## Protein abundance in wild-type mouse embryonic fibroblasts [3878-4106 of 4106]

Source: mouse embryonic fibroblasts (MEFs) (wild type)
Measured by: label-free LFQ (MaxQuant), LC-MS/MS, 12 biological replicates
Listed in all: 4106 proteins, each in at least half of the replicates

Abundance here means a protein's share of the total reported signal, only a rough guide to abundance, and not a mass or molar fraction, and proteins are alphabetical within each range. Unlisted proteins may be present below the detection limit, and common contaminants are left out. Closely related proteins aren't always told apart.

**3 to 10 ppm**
Arhgap24 – Rho GTPase-activating protein 24
Lig3 – DNA ligase 3
Ncs1 – Neuronal calcium sensor 1
Pip4k2b – Phosphatidylinositol 5-phosphate 4-kinase type-2 beta
Qtrt2 – Queuine tRNA-ribosyltransferase accessory subunit 2
Rab32 – Ras-related protein Rab-32
Srbd1 – S1 RNA-binding domain-containing protein 1
Tor3a – Torsin-3A

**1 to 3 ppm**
2200002D01Rik – RIKEN cDNA 2200002D01 gene
2410002F23Rik – RIKEN cDNA 2410002F23 gene
Aar2 – Protein AAR2 homolog
Abhd17b – Alpha/beta hydrolase domain-containing protein 17B
Acot8 – Acyl-coenzyme A thioesterase 8
Acsf3 – Malonate--CoA ligase ACSF3, mitochondrial
Adar – Double-stranded RNA-specific adenosine deaminase
Afap1 – Actin filament-associated protein 1
Agap3 – Arf-GAP with GTPase, ANK repeat and PH domain-containing protein 3
Agpat1 – 1-acyl-sn-glycerol-3-phosphate acyltransferase alpha
Akap9 – A-kinase anchor protein 9
Akr1c14 – 3-alpha-hydroxysteroid dehydrogenase type 1
Alcam – CD166 antigen
Ankh – Mineralization regulator ANKH
Ankib1 – Ankyrin repeat and IBR domain-containing protein 1
Anks3 – Ankyrin repeat and SAM domain-containing protein 3
Arih2 – E3 ubiquitin-protein ligase ARIH2
Armc8 – Armadillo repeat-containing protein 8
Aspscr1 – Tether containing UBX domain for GLUT4
Aurka – Aurora kinase A
Bloc1s4 – Biogenesis of lysosome-related organelles complex 1 subunit 4
Bloc1s6 – Biogenesis of lysosome-related organelles complex 1 subunit 6
Bst2 – Bone marrow stromal antigen 2
Ccdc146 – Coiled-coil domain-containing protein 146
Ccnk – Cyclin-K
Ccnt1 – Cyclin-T1
Cdan1 – Codanin-1
Cdk18 – Cyclin-dependent kinase 18
Cdkn2b – Cyclin-dependent kinase 4 inhibitor B
Cdr2 – Cerebellar degeneration-related protein 2
Cemip2 – Cell surface hyaluronidase
Cgnl1 – Cingulin-like protein 1
Ckap2l – Cytoskeleton-associated protein 2-like
Clk3 – Dual specificity protein kinase CLK3
Cog5 – Conserved oligomeric Golgi complex subunit 5
Ctnnal1 – Alpha-catulin
Ddr2 – Discoidin domain-containing receptor 2
Ddx31 – ATP-dependent DNA helicase DDX31
Dhrsx – Polyprenol dehydrogenase
Dhx37 – DEAH (Asp-Glu-Ala-His) box polypeptide 37
Dhx40 – Probable ATP-dependent RNA helicase DHX40
Diaph3 – Protein diaphanous homolog 3
Eml3 – Echinoderm microtubule-associated protein-like 3
Entpd5 – Ectonucleoside triphosphate diphosphohydrolase 5
Epn3 – Epsin-3
Eya3 – Protein phosphatase EYA3
Fam118a – Protein FAM118A
Fam136a – Protein FAM136A
Fbxo2 – F-box only protein 2
Fuca2 – Plasma alpha-L-fucosidase
Fyn – Tyrosine-protein kinase Fyn
Galc – Galactocerebrosidase
Galns – N-acetylgalactosamine-6-sulfatase
Gfm2 – Ribosome-releasing factor 2, mitochondrial
Git1 – ARF GTPase-activating protein GIT1
Gkap1 – G kinase-anchoring protein 1
Glmn – Glomulin
Gmeb2 – Glucocorticoid modulatory element-binding protein 2
Gnpat – Dihydroxyacetone phosphate acyltransferase
Grcc10 – Protein C10
Gtf3c1 – General transcription factor 3C polypeptide 1
Gxylt1 – Glucoside xylosyltransferase 1
Gxylt2 – Glucoside xylosyltransferase 2
Haus1 – HAUS augmin-like complex subunit 1
Hdac4 – Histone deacetylase 4
Heatr6 – HEAT repeat-containing protein 6
Helz2 – 3'-5' exoribonuclease HELZ2
Hmgxb4 – High mobility group protein 2-like 1
Ifit1 – Antiviral innate immune response effector IFIT1
Ifrd1 – Interferon-related developmental regulator 1
Ift20 – Intraflagellar transport protein 20 homolog
Igfbp7 – Insulin-like growth factor-binding protein 7
Iqsec1 – IQ motif and SEC7 domain-containing protein 1
Ireb2 – Iron-responsive element-binding protein 2
Irf9 – Interferon regulatory factor 9
Itpr1 – Inositol 1,4,5-trisphosphate-gated calcium channel ITPR1
Klc4 – Kinesin light chain 4
Klhl22 – Kelch-like protein 22
Lacc1 – Purine nucleoside phosphorylase LACC1
Larp1b – La ribonucleoprotein 1B
Lpgat1 – Acyl-CoA:lysophosphatidylglycerol acyltransferase 1
Lrrc41 – Leucine-rich repeat-containing protein 41
Mad2l1bp – MAD2L1-binding protein
Map4k4 – Mitogen-activated protein kinase kinase kinase kinase 4
Mapk9/Mapk10 – Mitogen-activated protein kinase 9
Marchf5 – E3 ubiquitin-protein ligase MARCHF5
Meak7 – MTOR-associated protein MEAK7
Mecp2 – Methyl-CpG-binding protein 2
Med8 – Mediator of RNA polymerase II transcription subunit 8
Melk – Maternal embryonic leucine zipper kinase
Mia2 – Melanoma inhibitory activity protein 2
Morc2a – ATPase MORC2A
Mrpl21 – Large ribosomal subunit protein bL21m
Mrpl38 – Large ribosomal subunit protein mL38
Mrps16 – Small ribosomal subunit protein bS16m
Msh3 – DNA mismatch repair protein Msh3
Mtmr12 – Myotubularin-related protein 12
Mtmr3 – Phosphatidylinositol-3,5-bisphosphate 3-phosphatase MTMR3
Mtmr6 – Phosphatidylinositol-3,5-bisphosphate 3-phosphatase MTMR6
Mtnd4 – NADH-ubiquinone oxidoreductase chain 4
Mtrr – Methionine synthase reductase
Mtss2 – Protein MTSS 2
Mycbp2 – E3 ubiquitin-protein ligase MYCBP2
Myd88 – Myeloid differentiation primary response protein MyD88
Nbn – Nibrin
Ndor1 – NADPH-dependent diflavin oxidoreductase 1
Ndufaf5 – Arginine-hydroxylase NDUFAF5, mitochondrial
Nfyb – Nuclear transcription factor Y subunit beta
Ngdn – Neuroguidin
Nit1 – Deaminated glutathione amidase
Nol8 – Nucleolar protein 8
Nr2c1 – Nuclear receptor subfamily 2 group C member 1
Nsun5 – 28S rRNA (cytosine-C(5))-methyltransferase
Ntan1 – Protein N-terminal asparagine amidohydrolase
Ntpcr – Cancer-related nucleoside-triphosphatase homolog
Nudt16 – U8 snoRNA-decapping enzyme
Ogfod1 – Prolyl 3-hydroxylase OGFOD1
Ogn – Mimecan
Opa3 – Optic atrophy 3 protein homolog
Pald1 – Paladin
Pals2 – Protein PALS2
Pank4 – 4'-phosphopantetheine phosphatase
Parp12 – Protein mono-ADP-ribosyltransferase PARP12
Parp9 – Protein mono-ADP-ribosyltransferase PARP9
Pbx1 – Pre-B-cell leukemia transcription factor 1
Pdgfra – Platelet-derived growth factor receptor alpha
Phaf1 – Phagosome assembly factor 1
Phip – PH-interacting protein
Piezo1 – Piezo-type mechanosensitive ion channel component 1
Pik3r1 – Phosphatidylinositol 3-kinase regulatory subunit alpha
Pla2g12a – Group XIIA secretory phospholipase A2
Plekha5 – Pleckstrin homology domain containing, family A member 5
Pnpla6 – Patatin-like phospholipase domain-containing protein 6
Polr1b – DNA-directed RNA polymerase I subunit RPA2
Polr2f – DNA-directed RNA polymerases I, II, and III subunit RPABC2
Ppip5k2 – Inositol hexakisphosphate and diphosphoinositol-pentakisphosphate kinase 2
Ppm1l – Protein phosphatase 1L
Pptc7 – Protein phosphatase PTC7 homolog
Prepl – Prolyl endopeptidase-like
Prkd3 – Serine/threonine-protein kinase D3
Prkrip1 – PRKR-interacting protein 1
Ptk2b – Protein-tyrosine kinase 2-beta
Ptprf – Receptor-type tyrosine-protein phosphatase F
Q5EBG8 – Uncharacterized protein C1orf50 homolog
Q922M7 – Ashwin
Ranbp10 – Ran-binding protein 10
Rbp1 – Retinol-binding protein 1
Rhoq – Rho-related GTP-binding protein RhoQ
Rictor – Rapamycin-insensitive companion of mTOR
Rint1 – RAD50-interacting protein 1
Rpf1 – Ribosome production factor 1
Rrp1b – Ribosomal RNA processing protein 1 homolog B
S100a1 – Protein S100-A1
Samd4b – Protein Smaug homolog 2
Sema3a – Semaphorin-3A
Slc7a6os – Probable RNA polymerase II nuclear localization protein SLC7A6OS
Snx21 – Sorting nexin-21
Sorbs1 – Sorbin and SH3 domain-containing protein 1
Spast – Spastin
Spns1 – Protein spinster homolog 1
Sting1 – Stimulator of interferon genes protein
Stk39 – STE20/SPS1-related proline-alanine-rich protein kinase
Sts – Steryl-sulfatase
Sufu – Suppressor of fused homolog
Syde1 – Rho GTPase-activating protein SYDE1
Taf5l – TAF5-like RNA polymerase II p300/CBP-associated factor-associated factor 65 kDa subunit 5L
Taf6l – TAF6-like RNA polymerase II p300/CBP-associated factor-associated factor 65 kDa subunit 6L
Tbc1d17 – TBC1 domain family member 17
Tcaf2 – TRPM8 channel-associated factor 2
Tcp11l2 – T-complex protein 11-like protein 2
Terf2ip – Telomeric repeat-binding factor 2-interacting protein 1
Tfcp2 – Alpha-globin transcription factor CP2
Thada – tRNA (32-2'-O)-methyltransferase regulator THADA
Tpst1 – Protein-tyrosine sulfotransferase 1
Trnau1ap – tRNA selenocysteine 1-associated protein 1
Trpm4 – Transient receptor potential cation channel subfamily M member 4
Ttc28 – Tetratricopeptide repeat protein 28
Ttk – Dual specificity protein kinase TTK
Txndc16 – Thioredoxin domain-containing protein 16
Ube2d1 – Ubiquitin-conjugating enzyme E2 D1
Ubr3 – E3 ubiquitin-protein ligase UBR3
Uevld – Ubiquitin-conjugating enzyme E2 variant 3
Uhrf2 – E3 ubiquitin-protein ligase UHRF2
Urb2 – URB2 ribosome biogenesis 2 homolog (S. cerevisiae)
Vegfd – Vascular endothelial growth factor D
Vps37a – Vacuolar protein sorting-associated protein 37A
Vti1a – Vesicle transport through interaction with t-SNAREs homolog 1A
Wiz – Protein Wiz
Wrnip1 – ATPase WRNIP1
Xpo4 – Exportin-4
Yrdc – Threonylcarbamoyl-AMP synthase
Zfp36l2 – mRNA decay activator protein ZFP36L2
Zfyve1 – Zinc finger FYVE domain-containing protein 1
Znf148 – Zinc finger protein 148
Znf22 – Zinc finger protein 22

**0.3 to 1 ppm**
Ankrd28 – Serine/threonine-protein phosphatase 6 regulatory ankyrin repeat subunit A
Arfgef1 – Brefeldin A-inhibited guanine nucleotide-exchange protein 1
Arhgef10l – Rho guanine nucleotide exchange factor 10-like protein
Brat1 – Integrator complex assembly factor BRAT1
Chuk – Inhibitor of nuclear factor kappa-B kinase subunit alpha
Dolpp1 – Dolichyldiphosphatase 1
Dsp – Desmoplakin
Fastkd5 – FAST kinase domain-containing protein 5, mitochondrial
Focad – Focadhesin
Hdac5 – Histone deacetylase 5
Ipo13 – Importin-13
Lhpp – Phospholysine phosphohistidine inorganic pyrophosphate phosphatase
Lipe – Hormone-sensitive lipase
Lrrk2 – Leucine-rich repeat serine/threonine-protein kinase 2
Nrde2 – Nuclear exosome regulator NRDE2
Phospho1 – Phosphoethanolamine/phosphocholine phosphatase
Pik3cb – Phosphatidylinositol 4,5-bisphosphate 3-kinase catalytic subunit beta isoform
Pikfyve – 1-phosphatidylinositol 3-phosphate 5-kinase
Procr – Endothelial protein C receptor
Rab4a – Ras-related protein Rab-4A
Slc25a42 – Mitochondrial coenzyme A transporter SLC25A42
Stxbp2 – Syntaxin-binding protein 2
Tarbp1 – tRNA (guanosine(18)-2'-O)-methyltransferase TARBP1
Tasor2 – Protein TASOR 2
Zyg11b – Protein zyg-11 homolog B

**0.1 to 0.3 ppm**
E2f7 – Transcription factor E2F7